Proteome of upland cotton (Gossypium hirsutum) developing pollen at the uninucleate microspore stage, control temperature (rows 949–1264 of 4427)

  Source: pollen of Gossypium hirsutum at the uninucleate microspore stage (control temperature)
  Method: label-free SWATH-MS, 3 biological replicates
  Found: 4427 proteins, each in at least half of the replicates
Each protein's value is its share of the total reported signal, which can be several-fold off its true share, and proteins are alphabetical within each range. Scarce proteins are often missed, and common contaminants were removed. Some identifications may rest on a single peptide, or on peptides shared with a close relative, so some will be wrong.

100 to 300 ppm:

| gene or accession | protein name |
| --- | --- |
| A0A1U8HV66 |  |
| A0A1U8I0U0 |  |
| A0A1U8IJ50 |  |
| A0A1U8INB3 |  |
| A0A1U8IPH7 |  |
| A0A1U8IQP3 |  |
| A0A1U8IXL8 |  |
| A0A1U8IZT3 |  |
| A0A1U8JIK3 |  |
| A0A1U8JNZ1 |  |
| A0A1U8JR79 |  |
| A0A1U8JW26 |  |
| A0A1U8JZT1 |  |
| A0A1U8KF22 |  |
| A0A1U8LIF0 |  |
| A0A1U8LPN2 |  |
| A0A1U8LS48 |  |
| A0A1U8M0V9 |  |
| A0A1U8M1B7 |  |
| A0A1U8M8M0 |  |
| A0A1U8MBL0 |  |
| A0A1U8MVW5 |  |
| A0A1U8MWH9 |  |
| A0A1U8MY55 |  |
| A0A1U8NBQ5 |  |
| A0A1U8NKX4 |  |
| A0A1U8P2E6 |  |
| A0A1U8PWL4 |  |
| BCP1 | Blue copper protein |
| CCR4 | cinnamoyl-CoA reductase |
| cob | Cytochrome b |
| cox2 | Cytochrome c oxidase subunit 2 |
| D2D330 | Lactoylglutathione lyase |
| EPSPS | 3-phosphoshikimate 1-carboxyvinyltransferase |
| GS | Glutamine synthetase |
| GSK1 | SKP1-like protein |
| LOC107885955 | Calcium-transporting ATPase 1, endoplasmic reticulum-type |
| LOC107886061 | Acyl-coenzyme A oxidase |
| LOC107886728 | Ubiquitin thioesterase |
| LOC107886901 | Alanine--tRNA ligase |
| LOC107887098 | ATP synthase subunit gamma, mitochondrial |
| LOC107887285 | Protein-L-isoaspartate O-methyltransferase |
| LOC107888512 | Aspartate aminotransferase |
| LOC107888546 | Probable mitochondrial-processing peptidase subunit beta, mitochondrial |
| LOC107888821 | 40S ribosomal protein S6 |
| LOC107888918 | shikimate dehydrogenase (NADP(+)) |
| LOC107889001 | Epoxide hydrolase A |
| LOC107889153 | 60S ribosomal protein L7-4 |
| LOC107889272 | 60S ribosomal protein L7-4-like |
| LOC107889815 | Probable steroid-binding protein 3 |
| LOC107891011 | Glutathione S-transferase |
| LOC107891328 | Carbonic anhydrase |
| LOC107891492 | Isovaleryl-CoA dehydrogenase, mitochondrial |
| LOC107891943 | Enhancer of mRNA-decapping protein 4 |
| LOC107892007 | PI-PLC X domain-containing protein At5g67130 isoform X1 |
| LOC107892018 | Protein CASP |
| LOC107892381 | Probable mitochondrial-processing peptidase subunit beta, mitochondrial isoform X1 |
| LOC107892631 | 4-hydroxy-4-methyl-2-oxoglutarate aldolase |
| LOC107893932 | Mitochondrial proton/calcium exchanger protein |
| LOC107894009 | N-acyl-aliphatic-L-amino acid amidohydrolase |
| LOC107894049 | Succinate--CoA ligase [ADP-forming] subunit alpha, mitochondrial |
| LOC107894193 | 4-hydroxy-3-methylbut-2-enyl diphosphate reductase |
| LOC107894289 | Polyadenylate-binding protein |
| LOC107894774 | Acyl carrier protein |
| LOC107895269 | Proton pump-interactor 1 |
| LOC107895982 | Proteasome subunit alpha type |
| LOC107896412 | Eukaryotic translation initiation factor 3 subunit L |
| LOC107896456 | Dynamin-related protein 12A isoform X1 |
| LOC107896872 | Protein SUPPRESSOR OF GENE SILENCING 3 |
| LOC107897037 | Histidinol dehydrogenase, chloroplastic |
| LOC107897176 | T-complex protein 1 subunit gamma |
| LOC107897202 | Pyridoxal 5'-phosphate synthase-like subunit PDX1.2 |
| LOC107897752 | Glutathione reductase |
| LOC107897815 | oxoglutarate dehydrogenase (succinyl-transferring) |
| LOC107898014 | Glutamyl-tRNA(Gln) amidotransferase subunit A isoform X3 |
| LOC107898491 | Succinate dehydrogenase [ubiquinone] iron-sulfur subunit, mitochondrial |
| LOC107898656 | 60S ribosomal protein L27a-3 |
| LOC107899067 | Single-stranded DNA-binding protein, mitochondrial isoform X2 |
| LOC107899147 | Cysteine synthase |
| LOC107899156 | GDP-mannose 3,5-epimerase 1 |
| LOC107899342 | NADPH-dependent aldo-keto reductase, chloroplastic |
| LOC107899410 | Phosphatidylglycerol/phosphatidylinositol transfer protein DDB_G0282179 |
| LOC107899418 | Late embryogenesis abundant protein D-34-like |
| LOC107899428 | Fructose-bisphosphate aldolase |
| LOC107899512 | Threonine dehydratase |
| LOC107899534 | pyridoxal 5'-phosphate synthase (glutamine hydrolyzing) |
| LOC107900609 | HECT-type E3 ubiquitin transferase |
| LOC107900759 | DUF642 domain-containing protein |
| LOC107900970 | Mitochondrial import receptor subunit TOM40-1 |
| LOC107901766 | 2-C-methyl-D-erythritol 4-phosphate cytidylyltransferase |
| LOC107903690 | Pyruvate dehydrogenase E1 component subunit alpha |
| LOC107903835 | Obg-like ATPase 1 |
| LOC107903886 | Probable acyl-activating enzyme 16, chloroplastic isoform X1 |
| LOC107903902 | Signal recognition particle subunit SRP72 |
| LOC107904512 | Luminal-binding protein 5 |
| LOC107904952 | 7-methyl-GTP pyrophosphatase isoform X1 |
| LOC107905071 | Phosphoribosylaminoimidazole-succinocarboxamide synthase, chloroplastic |
| LOC107906197 | 60S ribosomal protein L30 |
| LOC107906306 | methionine S-methyltransferase |
| LOC107907044 | 3-oxoacyl-[acyl-carrier-protein] reductase FabG |
| LOC107908477 | Glutathione reductase |
| LOC107908518 | Major allergen Pru ar 1 |
| LOC107908864 | Thioredoxin domain-containing protein 9 homolog |
| LOC107908892 | CBS domain-containing protein CBSX2, chloroplastic |
| LOC107908940 | GTP cyclohydrolase II |
| LOC107909070 | 26S proteasome non-ATPase regulatory subunit 8 homolog A |
| LOC107909453 | Ribosome-binding factor PSRP1, chloroplastic |
| LOC107909460 | 26S proteasome regulatory subunit RPN10 |
| LOC107909695 | Glutamate--glyoxylate aminotransferase 2 |
| LOC107910051 | Outer mitochondrial transmembrane helix translocase isoform X3 |
| LOC107910311 | Cytochrome b5 |
| LOC107910685 | 1,4-alpha-glucan branching enzyme |
| LOC107910953 | protein disulfide-isomerase |
| LOC107911032 | GDP-mannose 4,6-dehydratase |
| LOC107911831 | UDP-glucose 6-dehydrogenase |
| LOC107911840 | alpha-amylase |
| LOC107912059 | Calnexin homolog isoform X1 |
| LOC107912169 | Glycerol-3-phosphate acyltransferase, chloroplastic |
| LOC107912235 | Protoporphyrinogen oxidase |
| LOC107912906 | Protein-lysine N-methyltransferase LOC107912906 |
| LOC107913084 | glucose-6-phosphate 1-epimerase |
| LOC107913581 | Glutathione synthetase |
| LOC107913812 | ATP phosphoribosyltransferase |
| LOC107914344 | 60S ribosomal protein L26-1 |
| LOC107914378 | alanine--glyoxylate transaminase |
| LOC107914445 | Ultraviolet-B receptor UVR8 |
| LOC107914458 | T-complex protein 1 subunit gamma |
| LOC107914737 | Glycine-rich RNA-binding protein 2, mitochondrial |
| LOC107916059 | Serine/threonine-protein kinase BLUS1 |
| LOC107916575 | Stomatin-like protein 2, mitochondrial |
| LOC107916590 | LOW QUALITY PROTEIN: 60S ribosomal protein L27a-3 |
| LOC107916706 | Triosephosphate isomerase, chloroplastic isoform X1 |
| LOC107917403 | Desiccation-related protein PCC13-62 |
| LOC107917780 | Probable voltage-gated potassium channel subunit beta |
| LOC107917920 | Polyadenylate-binding protein |
| LOC107918028 | Glucose-6-phosphate isomerase |
| LOC107919096 | Delta(3,5)-Delta(2,4)-dienoyl-CoA isomerase, peroxisomal |
| LOC107919807 | RRM domain-containing protein |
| LOC107920179 | KH domain-containing protein At4g18375-like |
| LOC107920237 | Ubiquitin carboxyl-terminal hydrolase |
| LOC107920292 | Ankyrin repeat domain-containing protein 2B-like |
| LOC107920570 | 40S ribosomal protein S8 |
| LOC107920609 | Leucine aminopeptidase 2, chloroplastic isoform X1 |
| LOC107920707 | Acyl carrier protein |
| LOC107921049 | Beta-expansin |
| LOC107922015 | Alpha-glucan water dikinase, chloroplastic |
| LOC107922027 | Ribosomal RNA small subunit methyltransferase G-like |
| LOC107922043 | Transmembrane emp24 domain-containing protein p24beta2 |
| LOC107922277 | Aldehyde dehydrogenase |
| LOC107922367 | Isoflavone reductase-like protein |
| LOC107922729 | riboflavin kinase |
| LOC107923008 | Germin-like protein |
| LOC107923196 | Desiccation-related protein PCC13-62 |
| LOC107923676 | Thioredoxin reductase |
| LOC107923817 | Actin-interacting protein 1-2 |
| LOC107923929 | Glucosidase II subunit alpha |
| LOC107923938 | Bifunctional D-cysteine desulfhydrase/1-aminocyclopropane-1-carboxylate deaminase, mitochondrial |
| LOC107924124 | Elongation factor G, chloroplastic |
| LOC107924412 | Cysteine synthase |
| LOC107924422 | Glucose-1-phosphate adenylyltransferase |
| LOC107924466 | Mitochondrial adenine nucleotide transporter ADNT1 |
| LOC107924547 | DeSI-like protein At4g17486 |
| LOC107924667 | TPR repeat-containing thioredoxin TDX |
| LOC107925642 | 1,4-alpha-glucan branching enzyme |
| LOC107926030 | 2-oxoglutarate dehydrogenase, mitochondrial |
| LOC107926140 | Nicotinamide-nucleotide adenylyltransferase |
| LOC107926160 | GDSL esterase/lipase At1g29660 |
| LOC107926275 | 26S proteasome regulatory subunit RPN13 |
| LOC107926441 | 40S ribosomal protein S17-like |
| LOC107927085 | Sorting nexin 2A |
| LOC107927140 | Heat shock protein 90-1 |
| LOC107927290 | Translationally-controlled tumor protein homolog |
| LOC107927994 | Ras-related protein Rab7 |
| LOC107928005 | 26S proteasome regulatory subunit RPN10 |
| LOC107928402 | 26S proteasome non-ATPase regulatory subunit 8 homolog A |
| LOC107929297 | Glyoxylate/hydroxypyruvate reductase HPR3 |
| LOC107929630 | 10 kDa chaperonin 1, chloroplastic |
| LOC107929674 | RGG repeats nuclear RNA binding protein A isoform X1 |
| LOC107930037 | Elicitor-responsive protein 3 isoform X1 |
| LOC107930242 | Protein ASPARTIC PROTEASE IN GUARD CELL 1 |
| LOC107930395 | MO25-like protein At5g47540 |
| LOC107930396 | Inositol-1-monophosphatase |
| LOC107931936 | Cytochrome b-c1 complex subunit 6 |
| LOC107932086 | 3-hydroxyisobutyryl-CoA hydrolase |
| LOC107933267 | Purple acid phosphatase |
| LOC107933310 | Xanthoxin dehydrogenase isoform X1 |
| LOC107933593 | Cinnamoyl-CoA reductase-like SNL6 |
| LOC107933632 | Polygalacturonase |
| LOC107934234 | 14-3-3-like protein A |
| LOC107934308 | Phosphomannomutase |
| LOC107934406 | Glutathione peroxidase |
| LOC107934416 | Actin-like |
| LOC107935883 | Prefoldin subunit 6 |
| LOC107936043 | E1 ubiquitin-activating enzyme |
| LOC107937367 | Phospholipase D |
| LOC107938693 | UTP-monosaccharide-1-phosphate uridylyltransferase |
| LOC107939407 | chitinase |
| LOC107939466 | Nuclear cap-binding protein subunit 1 |
| LOC107939671 | isoleucine--tRNA ligase |
| LOC107939818 | Calnexin homolog |
| LOC107940684 | Serpin-ZX |
| LOC107941030 | DUF7894 domain-containing protein |
| LOC107941247 | Protein SLOW GREEN 1, chloroplastic |
| LOC107941271 | SNU114 homolog |
| LOC107941273 | Ribosomal protein |
| LOC107941387 | Phosphoribulokinase |
| LOC107941618 | Acireductone dioxygenase |
| LOC107941914 | glucan endo-1,3-beta-D-glucosidase |
| LOC107941977 | ubiquitinyl hydrolase 1 |
| LOC107942751 | U6 snRNA-associated Sm-like protein LSm8 |
| LOC107943593 | Eukaryotic translation initiation factor 3 subunit G |
| LOC107943632 | Mitochondrial import inner membrane translocase subunit |
| LOC107944583 | soluble epoxide hydrolase |
| LOC107945507 | RNA helicase |
| LOC107945518 | Probable acyl-activating enzyme 18, peroxisomal isoform X1 |
| LOC107945525 | PLAT domain-containing protein 3 isoform X1 |
| LOC107945930 | Probable inactive purple acid phosphatase 29 |
| LOC107946459 | Protein decapping 5 isoform X2 |
| LOC107946467 | phosphoenolpyruvate carboxylase |
| LOC107946478 | 2-alkenal reductase (NADP(+)-dependent) isoform X2 |
| LOC107946699 | (S)-ureidoglycine aminohydrolase isoform X1 |
| LOC107947024 | cysteine--tRNA ligase |
| LOC107947100 | 6-phosphogluconate dehydrogenase, decarboxylating |
| LOC107947166 | MYG1 protein isoform X1 |
| LOC107947184 | Nascent polypeptide-associated complex subunit alpha-like protein 2 |
| LOC107947200 | Probable 6-phosphogluconolactonase |
| LOC107947318 | Probable polygalacturonase |
| LOC107948560 | thioredoxin-dependent peroxiredoxin |
| LOC107948607 | cAMP-regulated phosphoprotein 19-related protein |
| LOC107949222 | Ankyrin repeat domain-containing protein 2A |
| LOC107949718 | Vignain |
| LOC107949751 | phosphopyruvate hydratase |
| LOC107949806 | Small ribosomal subunit protein uS5 |
| LOC107950209 | Acyl-coenzyme A thioesterase 13 |
| LOC107950306 | Differentially expressed in FDCP 6 homolog isoform X1 |
| LOC107950320 | Autophagy-related protein 23 |
| LOC107951184 | Plant UBX domain-containing protein 10 |
| LOC107951402 | Malic enzyme |
| LOC107951474 | Thioredoxin H1 |
| LOC107951829 | Protein SGT1 homolog |
| LOC107952892 | Uncharacterized protein At1g03900 |
| LOC107952958 | L-ascorbate peroxidase |
| LOC107953238 | 60S ribosomal protein L7-4 |
| LOC107953284 | 60S acidic ribosomal protein P2-1 |
| LOC107953663 | phosphopyruvate hydratase |
| LOC107953821 | Pyrroline-5-carboxylate reductase |
| LOC107953925 | ATP-dependent Clp protease proteolytic subunit |
| LOC107954014 | Glyoxylate/succinic semialdehyde reductase 1 |
| LOC107954628 | Succinate--CoA ligase [ADP-forming] subunit beta, mitochondrial |
| LOC107954629 | Succinate--CoA ligase [ADP-forming] subunit beta, mitochondrial |
| LOC107954763 | 14-3-3-like protein GF14 psi |
| LOC107957074 | Protein BLISTER isoform X2 |
| LOC107957231 | T-complex protein 1 subunit epsilon |
| LOC107957379 | Probable acetyltransferase NATA1-like |
| LOC107957407 | Carboxypeptidase |
| LOC107957456 | 60S ribosomal protein L10 |
| LOC107957569 | COP9 signalosome complex subunit 4 |
| LOC107957651 | Lactoylglutathione lyase |
| LOC107957994 | Probable proteasome inhibitor |
| LOC107958005 | ATP-dependent zinc metalloprotease FTSH 10, mitochondrial isoform X1 |
| LOC107958018 | Heat shock cognate 70 kDa protein 2 |
| LOC107958403 | RNA helicase |
| LOC107958427 | Serine/threonine-protein phosphatase 2A 55 kDa regulatory subunit B |
| LOC107958777 | 40S ribosomal protein S3-2-like |
| LOC107959510 | Dual specificity protein phosphatase 4 |
| LOC107959985 | Fructose-bisphosphate aldolase |
| LOC107960076 | Uncharacterized protein At4g28440 |
| LOC107960080 | Mitochondrial outer membrane protein porin of 36 kDa |
| LOC107960250 | Coatomer subunit zeta |
| LOC107961812 | SH3 domain-containing protein 3 isoform X2 |
| LOC107961973 | Tryptophan synthase |
| LOC107962152 | Uncharacterized protein LOC107962152 |
| LOC107963759 | Replication factor C subunit 2 |
| LOC107963874 | 60S ribosomal protein L12-3 |
| LOC107963928 | Glutelin type-A 1 |
| MPK6 | Mitogen-activated protein kinase |
| POX6 | Peroxidase |
| UGD3 | UDP-glucose 6-dehydrogenase |
| vacInv2 | beta-fructofuranosidase |

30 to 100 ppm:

| gene | name |
| --- | --- |
| A0A1U8LTS8 |  |
| APY2 | apyrase |
| LOC107885929 | THO complex subunit 4A |
| LOC107887018 | Serpin-ZX |
| LOC107887413 | Aconitate hydratase |
| LOC107888756 | Guanosine deaminase |
| LOC107895161 | Protein DNA-DAMAGE INDUCIBLE 1 |
| LOC107898587 | Peptidyl-prolyl cis-trans isomerase |
| LOC107898986 | Branched-chain-amino-acid aminotransferase |
| LOC107901999 | Importin-5 |
| LOC107905564 | Alpha-amylase |
| LOC107907130 | Glycylpeptide N-tetradecanoyltransferase |
| LOC107908920 | methylmalonate-semialdehyde dehydrogenase (CoA acylating) |
| LOC107910342 | Serine hydroxymethyltransferase |
| LOC107926618 | Methyltransferase |
| LOC107929274 | acetyl-CoA carboxytransferase |
| LOC107932764 | Heterogeneous nuclear ribonucleoprotein 1 |
| LOC107933394 | Non-specific lipid transfer protein GPI-anchored 1 |
| LOC107939302 | anthranilate phosphoribosyltransferase |
| LOC107941899 | Casein kinase II subunit alpha |
| LOC107942952 | Protein OS-9 homolog |
| LOC107943053 | ATP synthase subunit delta', mitochondrial |
| LOC107943054 | Dynamin-related protein 1E |
| LOC107945917 | Protein SLOW GREEN 1, chloroplastic |
| LOC107946852 | UMP-CMP kinase |
| LOC107949818 | Geranylgeranyl diphosphate reductase, chloroplastic |
| LOC107952103 | Proton pump-interactor 1 isoform X2 |
| LOC107952893 | Dolichyl-diphosphooligosaccharide--protein glycosyltransferase subunit 2 |
| LOC107953524 | Zinc finger CCCH domain-containing protein 14 |
| LOC107954857 | 2-oxoglutarate-dependent dioxygenase DAO |
| LOC107955158 | Adenylosuccinate lyase |
| LOC107957264 | COP9 signalosome complex subunit 1 isoform X1 |
| LOC107958058 | DnaJ homolog subfamily B member 13 |
| LOC107958851 | Omega-amidase, chloroplastic |
| LOC107958883 | Uncharacterized protein isoform X1 |
| LOC107962757 | Uncharacterized protein LOC107901134 |
| LOC107963588 | Acyl-CoA-binding protein-like isoform X1 |